## agr1 (Ag1) in Danio rerio [F1Q8B0]

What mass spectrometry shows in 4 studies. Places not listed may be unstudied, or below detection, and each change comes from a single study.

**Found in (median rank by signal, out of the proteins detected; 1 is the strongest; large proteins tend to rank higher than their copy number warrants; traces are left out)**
larval trunk	rank 980 of 5700 (1 study)
sperm	rank 1600 of 4700 (1 study)
eye	rank 1400 of 2700 (1 study)
atrium	rank 3600 of 5300 (1 study)